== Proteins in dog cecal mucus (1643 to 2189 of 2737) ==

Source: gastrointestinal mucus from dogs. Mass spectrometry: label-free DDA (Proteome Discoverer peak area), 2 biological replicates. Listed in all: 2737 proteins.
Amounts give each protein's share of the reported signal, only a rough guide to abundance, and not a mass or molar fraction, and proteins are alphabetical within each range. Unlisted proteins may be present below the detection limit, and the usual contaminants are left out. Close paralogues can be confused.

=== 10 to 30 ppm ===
symbol	protein_name
A0A5F4C262	Ig-like domain-containing protein
A0A5F4CXX4	Mitochondrial import inner membrane translocase subunit TIM23
A0A5F4DJ18	Ig-like domain-containing protein
ABCB10	ATP binding cassette subfamily B member 10
ABCB8	ATP binding cassette subfamily B member 8
ABHD16A	Abhydrolase domain containing 16A
ABHD6	Abhydrolase domain containing 6
ACIN1	Apoptotic chromatin condensation inducer 1
ACOT11	Acyl-CoA thioesterase 11
ACOX2	Acyl-coenzyme A oxidase
ACSL3	Acyl-CoA synthetase long chain family member 3
ACSL4	Acyl-CoA synthetase long chain family member 4
ACSS2	Acyl-CoA synthetase short chain family member 2
ACTR1B	Actin related protein 1B
ACY1	M20_dimer domain-containing protein
AGL	Glycogen debranching enzyme
AGPAT5	1-acylglycerol-3-phosphate O-acyltransferase 5
AIFM2	Apoptosis inducing factor mitochondria associated 2
AK1	Adenylate kinase isoenzyme 1
AKR7L	Aldo-keto reductase family 7 like (gene/pseudogene)
ALAD	Delta-aminolevulinic acid dehydratase
ALG5	ALG5 dolichyl-phosphate beta-glucosyltransferase
ANXA1	Annexin
AP3D1	AP-3 complex subunit delta
ARFGAP2	ADP ribosylation factor GTPase activating protein 2
ARFGAP3	ADP ribosylation factor GTPase activating protein 3
ARL1	ADP ribosylation factor like GTPase 1
ARMC10	Armadillo repeat containing 10
ASPH	Aspartate beta-hydroxylase
ATP2B2	Calcium-transporting ATPase
ATP6V0A1	V-type proton ATPase subunit a
ATP8B1	Phospholipid-transporting ATPase
BAG3	BCL2 associated athanogene 3
BCL2L13	BCL2 like 13
BCL2L14	BCL2 like 14
BCS1L	BCS1 homolog, ubiquinol-cytochrome c reductase complex chaperone
BPHL	Biphenyl hydrolase like
BPNT2	Inositol monophosphatase domain containing 1
BSPRY	B-box and SPRY domain containing
BTD	Biotinidase
BZW2	Basic leucine zipper and W2 domains 2
C1GALT1	Glycoprotein-N-acetylgalactosamine 3-beta-galactosyltransferase 1
C1GALT1C1	C1GALT1 specific chaperone 1
C5	Complement C5
CA8	Carbonic anhydrase
CAB39L	Calcium binding protein 39 like
CARD8	Uncharacterized protein
CASK	Calcium/calmodulin dependent serine protein kinase
CBR4	Carbonyl reductase 4
CBX3	Chromobox 3
CDS1	Phosphatidate cytidylyltransferase
CDX1	Caudal type homeobox 1
CEL	Carboxyl ester lipase
CFI	Complement factor I
CHDH	Choline dehydrogenase
CHID1	Chitinase domain containing 1
CIAPIN1	Cytokine induced apoptosis inhibitor 1
CIB1	Calcium and integrin binding 1
CKAP4	Cytoskeleton associated protein 4
CKM	Creatine kinase M-type
CLCN2	Chloride channel protein
CLDN4	Claudin
CLK1	Peptidyl-prolyl cis-trans isomerase
CLPTM1	CLPTM1 regulator of GABA type A receptor forward trafficking
COPS5	COP9 signalosome subunit 5
COPS8	CSN8_PSD8_EIF3K domain-containing protein
COQ4	Ubiquinone biosynthesis protein COQ4 homolog, mitochondrial
COQ5	2-methoxy-6-polyprenyl-1,4-benzoquinol methylase, mitochondrial
CORO1C	Coronin
CORO7	Coronin
CPPED1	Calcineurin like phosphoesterase domain containing 1
CRKL	CRK like proto-oncogene, adaptor protein
CSDE1	Cold shock domain containing E1
CSNK2A2	Casein kinase 2 alpha 2
CSTF2	Cleavage stimulation factor subunit 2
CUL3	Cullin 3
CYFIP2	Cytoplasmic FMR1 interacting protein 2
CYGB	Cytoglobin
CYP51A1	Cytochrome P450 family 51 subfamily A member 1
CYTH1	Cytohesin 1
CYTH3	Cytohesin 3
DAO	D-amino acid oxidase
DARS1	Aspartyl-tRNA synthetase
DBN1	Drebrin 1
DCTN4	Dynactin subunit 4
DCXR	Dicarbonyl and L-xylulose reductase
DDC	Dopa decarboxylase
DDX6	DEAD-box helicase 6
DENR	Density-regulated protein
DHDH	Trans-1,2-dihydrobenzene-1,2-diol dehydrogenase
DHX29	ATP-dependent RNA helicase DHX29
DHX8	DEAH-box helicase 8
DHX9	DExH-box helicase 9
DIABLO	Diablo IAP-binding mitochondrial protein
DIAPH2	Diaphanous related formin 2
DKC1	Dyskerin pseudouridine synthase 1
DLG1	Discs large MAGUK scaffold protein 1
DNAJA1	DnaJ heat shock protein family (Hsp40) member A1
DNAJB1	DnaJ heat shock protein family (Hsp40) member B1
DPYSL3	Dihydropyrimidinase like 3
E2QUU8	Ig-like domain-containing protein
EEA1	Early endosome antigen 1
EFNB2	Ephrin B2
EHD3	EH domain containing 3
EIF2A	Eukaryotic translation initiation factor 2A
EIF2S3	Eukaryotic translation initiation factor 2 subunit gamma
EIF3D	Eukaryotic translation initiation factor 3 subunit D
EIF3I	Eukaryotic translation initiation factor 3 subunit I
EIF3K	Eukaryotic translation initiation factor 3 subunit K
EIF3M	Eukaryotic translation initiation factor 3 subunit M
EIF4B	Eukaryotic translation initiation factor 4B
EIF4E	Eukaryotic translation initiation factor 4E
EIF4G2	Eukaryotic translation initiation factor 4 gamma 2
EIF4G3	Eukaryotic translation initiation factor 4 gamma 3
ELOB	Elongin B
EMC1	ER membrane protein complex subunit 1
EML1	EMAP like 1
ENDOG	Endonuclease G
ERBB3	Erb-b2 receptor tyrosine kinase 3
ERGIC1	Endoplasmic reticulum-golgi intermediate compartment 1
ERLEC1	Endoplasmic reticulum lectin 1
ERO1A	Endoplasmic reticulum oxidoreductase 1 alpha
ESYT1	Extended synaptotagmin 1
ETF1	Uncharacterized protein
F6XLB5	PDZ domain-containing protein
FAM151B	Family with sequence similarity 151 member B
FARSB	Phenylalanyl-tRNA synthetase subunit beta
FDPS	Farnesyl diphosphate synthase
FER1L6	Fer-1 like family member 6
FKBP11	Peptidylprolyl isomerase
FLOT1	Flotillin
FMR1	Fragile X mental retardation 1
FNBP1L	Formin binding protein 1 like
FUCA2	Alpha-L-fucosidase 2
FXN	Frataxin
GAA	Glucosidase alpha, acid
GALC	Galactocerebrosidase
GALM	Aldose 1-epimerase
GALNT1	Polypeptide N-acetylgalactosaminyltransferase
GALNT5	Polypeptide N-acetylgalactosaminyltransferase
GARS1	Glycyl-tRNA synthetase
GDPD1	Glycerophosphodiester phosphodiesterase domain containing 1
GIMAP4	GTPase, IMAP family member 4
GIPC2	GIPC PDZ domain containing family member 2
GLA	Alpha-galactosidase
GMPPA	GDP-mannose pyrophosphorylase A
GMPR	GMP reductase
GNAI2	Guanine nucleotide-binding protein G(i) subunit alpha-2
GNE	Glucosamine (UDP-N-acetyl)-2-epimerase/N-acetylmannosamine kinase
GOLGA7	Golgin A7
GPLD1	Glycosylphosphatidylinositol specific phospholipase D1
GPS1	G protein pathway suppressor 1
GUK1	Guanylate kinase 1
GZMA	Granzyme A
H1-0	H1 histone family member 0
HACD3	Very-long-chain (3R)-3-hydroxyacyl-CoA dehydratase
HDHD5	Haloacid dehalogenase like hydrolase domain containing 5
HM13	Histocompatibility minor 13
HMGB3	High mobility group box 3
IGF2R	Insulin like growth factor 2 receptor
ILK	Integrin linked kinase
IPO7	Importin 7
IST1	IST1 factor associated with ESCRT-III
ITIH1	Inter-alpha-trypsin inhibitor heavy chain 1
ITIH4	Inter-alpha-trypsin inhibitor heavy chain 4
ITPR2	Inositol 1,4,5-trisphosphate receptor type 2
KCTD12	Potassium channel tetramerization domain containing 12
KIF13B	Kinesin family member 13B
KLC4	Kinesin light chain
KNG1	Kininogen 1
KPNA3	Importin subunit alpha
KPNA4	Importin subunit alpha
KTN1	Kinectin 1
KYAT1	Kynurenine aminotransferase 1
L2HGDH	L-2-hydroxyglutarate dehydrogenase
LAMB1	Laminin subunit beta 1
LAMB3	Laminin subunit beta 3
LAMTOR3	Late endosomal/lysosomal adaptor, MAPK and MTOR activator 3
LBR	Lamin B receptor
LEMD2	LEM domain containing 2
LGALS3	Galectin
LIMA1	LIM domain and actin binding 1
LLGL2	LLGL scribble cell polarity complex component 2
LMO7	LIM domain 7
LOC102151792	L-Fucosyltransferase
LOC477508	Uncharacterized protein
LOC489851	Uncharacterized protein
LPGAT1	Lysophosphatidylglycerol acyltransferase 1
LPP	LIM domain containing preferred translocation partner in lipoma
LRRC1	Leucine rich repeat containing 1
LXN	Latexin
LYZF2	Lysozyme F2
MAN2A1	Alpha-mannosidase
MAP2K1	Mitogen-activated protein kinase kinase 1
MAPK13	Mitogen-activated protein kinase
MAPK14	Mitogen-activated protein kinase
MAPK8	Mitogen-activated protein kinase
MAPK9	Mitogen-activated protein kinase
MCCC2	Methylcrotonoyl-CoA carboxylase 2
MECR	Mitochondrial trans-2-enoyl-CoA reductase
MEMO1	Mediator of cell motility 1
MESD	Mesoderm development LRP chaperone
METAP2	Methionine aminopeptidase 2
MICU1	Mitochondrial calcium uptake 1
MOB1A	MOB kinase activator 1A
MOGS	Mannosyl-oligosaccharide glucosidase
MRPL14	Mitochondrial ribosomal protein L14
MRPL21	Mitochondrial ribosomal protein L21
MRPL24	Mitochondrial ribosomal protein L24
MRPL28	Mitochondrial ribosomal protein L28
MRPL38	Mitochondrial ribosomal protein L38
MRPL40	Mitochondrial ribosomal protein L40
MRPL45	Tim44 domain-containing protein
MRPL46	Mitochondrial ribosomal protein L46
MRPS16	Uncharacterized protein
MRPS17	Uncharacterized protein
MRPS21	Mitochondrial ribosomal protein S21
MRPS22	Uncharacterized protein
MRPS23	Mitochondrial ribosomal protein S23
MRPS25	Mitochondrial ribosomal protein S25
MRPS26	Mitochondrial ribosomal protein S26
MRPS34	Mitochondrial ribosomal protein S34
MRPS35	Mitochondrial ribosomal protein S35
MRPS7	Mitochondrial ribosomal protein S7
MTCH1	Mitochondrial carrier 1
MTM1	Myotubularin 1
MTX1	Metaxin 1
MYADM	Uncharacterized protein
MYG1	Chromosome 27 C12orf10 homolog
MYLK4	Protein kinase domain-containing protein
MYO1C	Myosin IC
NAALAD2	N-acetylated alpha-linked acidic dipeptidase 2
NAE1	NEDD8-activating enzyme E1 regulatory subunit
NAP1L4	Nucleosome assembly protein 1 like 4
NCLN	Nicalin
NDUFA4	Uncharacterized protein
NENF	Neudesin neurotrophic factor
NIPSNAP1	Nipsnap homolog 1
NMI	N-myc and STAT interactor
NPC1	NPC intracellular cholesterol transporter 1
NSF	Vesicle-fusing ATPase
NUP43	Nucleoporin 43
OAS1	2'-5'-oligoadenylate synthetase 1
OXNAD1	Oxidoreductase NAD binding domain containing 1
PCDH1	Protocadherin 1
PDK2	Protein-serine/threonine kinase
PDLIM1	PDZ and LIM domain 1
PDLIM2	PDZ and LIM domain 2
PEX14	Peroxin-14
PHPT1	Phosphohistidine phosphatase 1
PKP2	Plakophilin 2
PLIN3	Perilipin
PM20D1	Peptidase M20 domain containing 1
PNPO	Pyridoxamine 5'-phosphate oxidase
POLR2H	RNA polymerase II subunit H
PPM1B	Protein phosphatase, Mg2+/Mn2+ dependent 1B
PPP2R5C	Serine/threonine-protein phosphatase 2A 56 kDa regulatory subunit
PPP5C	Serine/threonine-protein phosphatase
PPP6R3	Protein phosphatase 6 regulatory subunit 3
PRKAB1	Protein kinase AMP-activated non-catalytic subunit beta 1
PRKAG2	Protein kinase AMP-activated non-catalytic subunit gamma 2
PRKAR1A	Protein kinase cAMP-dependent type I regulatory subunit alpha
PRKCD	Protein kinase C delta type
PRPF6	Pre-mRNA processing factor 6
PRRC1	Proline rich coiled-coil 1
PSMB7	Proteasome subunit beta
PSMC4	Proteasome 26S subunit, ATPase 4
PTP4A2	Protein tyrosine phosphatase 4A2
PTPA	Serine/threonine-protein phosphatase 2A activator
PUDP	Pseudouridine 5'-phosphatase
RAB3GAP2	RAB3 GTPase activating non-catalytic protein subunit 2
RAMP2	Uncharacterized protein
RANBP2	RAN binding protein 2
RAP2B	RAP2B, member of RAS oncogene family
RCN2	Reticulocalbin 2
RDH11	Retinol dehydrogenase 11
RO60	Ro60, Y RNA binding protein
RP2	Protein XRP2
RPRD1B	Regulation of nuclear pre-mRNA domain containing 1B
RPS6KA3	Non-specific serine/threonine protein kinase
RRBP1	Ribosome-binding protein 1
RUVBL2	RuvB-like helicase
S100A14	S100 calcium binding protein A14
S100A5	EF-hand domain-containing protein
SACM1L	SAC1 like phosphatidylinositide phosphatase
SART3	Spliceosome associated factor 3, U4/U6 recycling protein
SATB2	DNA-binding protein SATB
SCARB1	Scavenger receptor class B member 1
SCO1	SCO cytochrome c oxidase assembly protein 1
SDF4	Stromal cell derived factor 4
SDR16C5	Short chain dehydrogenase/reductase family 16C member 5
SEC62	Translocation protein SEC62
SF3A1	Splicing factor 3a subunit 1
SF3B1	Splicing factor 3b subunit 1
SH3BGRL	SH3 domain-binding glutamic acid-rich-like protein
SHOC2	SHOC2 leucine rich repeat scaffold protein
SIAE	Sialic acid acetylesterase
SLC25A21	Solute carrier family 25 member 21
SLC25A35	Solute carrier family 25 member 35
SLC26A2	Sulfate transporter
SLC39A4	Solute carrier family 39 member 4
SLC45A2	Solute carrier family 45 member 2
SLC5A8	Solute carrier family 5 member 8
SLC7A3	PX domain-containing protein
SLK	STE20 like kinase
SNAP23	Synaptosomal-associated protein
SNX1	Sorting nexin 1
SNX3	Sorting nexin 3
SNX5	Sorting nexin 5
SPCS2	Signal peptidase complex subunit 2
SPR	Sepiapterin reductase
SRSF6	Serine and arginine rich splicing factor 6
SSRP1	FACT complex subunit SSRP1
ST6GAL1	ST6 beta-galactoside alpha-2,6-sialyltransferase 1
STARD5	StAR related lipid transfer domain containing 5
STIM1	Stromal interaction molecule 1
STK24	Serine/threonine kinase 24
STK26	Serine/threonine kinase 26
STK4	Serine/threonine kinase 4
SULT1C2	Sulfotransferase
SURF4	Surfeit 4
SYNE1	Spectrin repeat containing nuclear envelope protein 1
SYTL2	Synaptotagmin like 2
TARS2	Threonyl-tRNA synthetase 2, mitochondrial
TBL2	Transducin beta like 2
TBRG4	Transforming growth factor beta regulator 4
TBXAS1	Thromboxane A synthase 1
TECR	Trans-2,3-enoyl-CoA reductase
TJP1	Tight junction protein ZO-1
TMEM126A	Transmembrane protein 126A
TMEM132B	Acetoacetyl-CoA synthetase
TMEM30A	Cell cycle control protein
TMEM43	Transmembrane protein 43
TNPO2	Transportin 2
TOMM22	Uncharacterized protein
TOMM70	Translocase of outer mitochondrial membrane 70
TOP2B	DNA topoisomerase 2
TPP1	Tripeptidyl-peptidase 1
TPP2	Tripeptidyl peptidase 2
TRAPPC2L	Trafficking protein particle complex 2 like
TRAPPC3	Trafficking protein particle complex subunit
TSN	Translin
TSNAX	Uncharacterized protein
TTC39B	Tetratricopeptide repeat domain 39B
TXNRD2	Thioredoxin reductase 2
UCHL1	Ubiquitin carboxyl-terminal hydrolase
UFD1	Ubiquitin recognition factor in ER associated degradation 1
USP15	Ubiquitin carboxyl-terminal hydrolase
USP7	Ubiquitin specific peptidase 7
VILL	Villin like
VPS13C	Vacuolar protein sorting 13 homolog C
VPS36	Vacuolar protein sorting 36 homolog
VPS45	Vacuolar protein sorting 45 homolog
VRK1	VRK serine/threonine kinase 1
VTN	Uncharacterized protein
WASHC4	WASH complex subunit 4
WBP2	WW domain binding protein 2
WDR5	WD repeat domain 5
XPO7	Exportin 7
XPOT	Exportin-T
YES1	Tyrosine-protein kinase
ZC3H15	Zinc finger CCCH-type containing 15
ZMPSTE24	CAAX prenyl protease
ZNF407	Zinc finger protein 407

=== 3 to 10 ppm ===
gene	description
A0A5F4BV60	Peptidyl-prolyl cis-trans isomerase
A0A5F4C4E1	Amidohydro-rel domain-containing protein
A0A5F4D709	Galectin
A0A5F4D8J3	PDZ domain-containing protein
A0A5F4D946	Ig-like domain-containing protein
ABCC1	Multidrug resistance-associated protein 1
ABCD3	ATP binding cassette subfamily D member 3
ABI1	Abl interactor 1
ABRACL	ABRA C-terminal like
ACAP2	ArfGAP with coiled-coil, ankyrin repeat and PH domains 2
ACSL1	Acyl-CoA synthetase long chain family member 1
ADPRS	ADP-ribosylhydrolase like 2
ADRM1	Oxysterol-binding protein
AGPAT2	1-acyl-sn-glycerol-3-phosphate acyltransferase
ALDH16A1	Aldehyde dehydrogenase family 16 member A1
ANK3	Ankyrin 3
ANO10	Anoctamin
ANO9	Anoctamin
AP2S1	AP complex subunit sigma
API5	Apoptosis inhibitor 5
ARFGEF1	ADP ribosylation factor guanine nucleotide exchange factor 1
ARFIP1	ADP ribosylation factor interacting protein 1
ARPC1A	Actin-related protein 2/3 complex subunit
ATG3	Autophagy-related protein 3
ATG5	Autophagy protein 5
ATP6V1D	ATPase H+ transporting V1 subunit D
ATP6V1F	V-type proton ATPase subunit F
B4GALT1	Beta-1,4-galactosyltransferase 1
BTF3	Transcription factor BTF3
BZW1	Basic leucine zipper and W2 domains 1
CA12	Carbonic anhydrase
CALML4	Calmodulin like 4
CAPN9	Calpain 9
CD2AP	CD2 associated protein
CDC37	Cell division cycle 37
CDK18	Cyclin dependent kinase 18
CDK20	Cyclin dependent kinase 20
CDK5	Cyclin dependent kinase 5
CDK6	Cyclin dependent kinase 6
CDK9	Cyclin dependent kinase 9
CLIP1	CAP-Gly domain containing linker protein 1
CLPP	ATP-dependent Clp protease proteolytic subunit
COL12A1	Collagen type XII alpha 1 chain
COMMD7	COMM domain containing 7
COPG2	Coatomer subunit gamma
COQ6	Ubiquinone biosynthesis monooxygenase COQ6, mitochondrial
CST6	Cystatin E/M
DHRS7B	Dehydrogenase/reductase 7B
DHRS9	Dehydrogenase/reductase 9
DIAPH1	Diaphanous related formin 1
DNAJA3	DnaJ heat shock protein family (Hsp40) member A3
DNAJC11	DnaJ heat shock protein family (Hsp40) member C11
DNAJC13	DnaJ heat shock protein family (Hsp40) member C13
DRG1	Developmentally regulated GTP binding protein 1
ECI2	Enoyl-CoA delta isomerase 2
EIF3C	Eukaryotic translation initiation factor 3 subunit C
ELOC	Elongin C
ELP1	Elongator complex protein 1
ENOPH1	Enolase-phosphatase E1
EPB41L2	Erythrocyte membrane protein band 4.1 like 2
EPN1	Epsin 1
FBN1	Uncharacterized protein
FCGRT	Fc fragment of IgG receptor and transporter
FERMT1	Fermitin family member 1
FGR	Tyrosine-protein kinase
FN3KRP	Fructosamine 3 kinase related protein
GK5	Glycerol kinase 5
GLB1	Beta-galactosidase
GNAS	Guanine nucleotide-binding protein G(s) subunit alpha
GOLGB1	Golgin B1
GSTZ1	Glutathione S-transferase zeta 1
GZMB	Granzyme B
HCK	Tyrosine-protein kinase
HTRA2	PDZ domain-containing protein
INPP1	Inositol polyphosphate-1-phosphatase
IPO5	Importin 5
ITFG1	Integrin alpha FG-GAP repeat containing 1
ITPA	Inosine triphosphate pyrophosphatase
KALRN	Kalirin RhoGEF kinase
KIF21A	Kinesin family member 21A
KLHDC7A	Kelch domain containing 7A
LAMA4	Laminin subunit alpha 4
LAMP2	Lysosomal associated membrane protein 2
LARS1	Leucyl-tRNA synthetase
LARS2	Leucyl-tRNA synthetase 2, mitochondrial
LCK	Tyrosine-protein kinase
LOC490877	GBD/FH3 domain-containing protein
LRG1	Leucine rich alpha-2-glycoprotein 1
LRRC7	Leucine rich repeat containing 7
LSM4	U6 snRNA-associated Sm-like protein LSm4
LSR	Lipolysis stimulated lipoprotein receptor
LSS	Terpene cyclase/mutase family member
LUZP1	Leucine zipper protein 1
LYN	Tyrosine-protein kinase
MAP2K3	Mitogen-activated protein kinase kinase 3
MARS1	Methionyl-tRNA synthetase
MCAM	Melanoma cell adhesion molecule
MCAT	Malonyl-CoA-acyl carrier protein transacylase
MCCC1	Methylcrotonoyl-CoA carboxylase 1
MRPL23	Uncharacterized protein
MRPL27	Mitochondrial ribosomal protein L27
MRPL50	Mitochondrial ribosomal protein L50
MRPS11	Mitochondrial ribosomal protein S11
MRPS15	Mitochondrial ribosomal protein S15
MRPS2	Mitochondrial ribosomal protein S2
MRPS5	Mitochondrial ribosomal protein S5
MYDGF	Myeloid derived growth factor
MYO7A	Myosin VIIA
NCEH1	Neutral cholesterol ester hydrolase 1
NDRG2	NDRG family member 2
NDUFAF1	NADH:ubiquinone oxidoreductase complex assembly factor 1
NID2	Nidogen 2
NMT1	Glycylpeptide N-tetradecanoyltransferase
NRDC	Nardilysin convertase
NT5C3B	5'-nucleotidase
NUDT3	Nudix hydrolase 3
NXF1	Nuclear RNA export factor 1
OXSM	3-oxoacyl-[acyl-carrier-protein] synthase, mitochondrial
PCBD2	Pterin-4 alpha-carbinolamine dehydratase 2
PDE12	Phosphodiesterase 12
PIGU	Phosphatidylinositol glycan anchor biosynthesis class U
PITRM1	Pitrilysin metallopeptidase 1
PMPCA	Peptidase, mitochondrial processing alpha subunit
PNLIP	Triacylglycerol lipase
POR	NADPH--cytochrome P450 reductase
PPP1R13B	Protein phosphatase 1 regulatory subunit 13B
PPP2R2A	Serine/threonine-protein phosphatase 2A 55 kDa regulatory subunit B
PRPS2	Phosphoribosyl pyrophosphate synthetase 2
PSMG2	Proteasome assembly chaperone 2
PTP4A1	Protein tyrosine phosphatase 4A1
PTPN6	Tyrosine-protein phosphatase non-receptor type
PTPRC	Protein tyrosine phosphatase receptor type C
PXN	Paxillin
PYCR3	Pyrroline-5-carboxylate reductase
RAB27B	RAB27B, member RAS oncogene family
RAF1	Raf-1 proto-oncogene, serine/threonine kinase
RANGAP1	Ran GTPase activating protein 1
RBP1	Retinol binding protein 1
RHOT1	Mitochondrial Rho GTPase
RIPK1	Receptor interacting serine/threonine kinase 1
RMDN1	Regulator of microtubule dynamics 1
RNASEL	Ribonuclease L
ROCK2	Rho-associated protein kinase
RRAGB	Ras-related GTP-binding protein
SEL1L	SEL1L adaptor subunit of ERAD E3 ubiquitin ligase
SERPIND1	Serpin family D member 1
SERPINF1	Serpin family F member 1
SF3B6	Splicing factor 3b subunit 6
SH3KBP1	SH3 domain containing kinase binding protein 1
SIDT1	SID1 transmembrane family member 1
SLC13A2	Solute carrier family 13 member 2
SMAP1	Small ArfGAP 1
SNAP29	Synaptosome associated protein 29
SNX27	Sorting nexin 27
SNX9	Sorting nexin
SOD3	Superoxide dismutase
SPTB	Spectrin beta chain
SPTBN2	Spectrin beta chain
STAU1	Staufen double-stranded RNA binding protein 1
STUB1	STIP1 homology and U-box containing protein 1
SUPT6H	Transcription elongation factor spt6
SUPV3L1	Suv3 like RNA helicase
TAPBP	Tapasin
TBL1X	Uncharacterized protein
TBL1XR1	Transducin beta like 1 X-linked receptor 1
TMEM65	Transmembrane protein 65
TMEM87B	Transmembrane protein 87B
TNC	Tenascin C
TNRC6B	Trinucleotide repeat containing adaptor 6B
TNS3	Tensin 3
TTLL12	Tubulin tyrosine ligase like 12
TWF2	Twinfilin actin binding protein 2
UBE2I	Ubiquitin conjugating enzyme E2 I
UBE4A	Ubiquitination factor E4A
UFC1	Ubiquitin-fold modifier conjugating enzyme 1
UNC93B1	Unc-93 homolog B1, TLR signaling regulator
USP11	Ubiquitin carboxyl-terminal hydrolase 11
USP39	Ubiquitin specific peptidase 39
USP47	Ubiquitin specific peptidase 47
VPS4B	Vacuolar protein sorting 4 homolog B
WASHC2C	CAP-ZIP_m domain-containing protein
XPO1	Exportin 1
XRCC5	X-ray repair cross complementing 5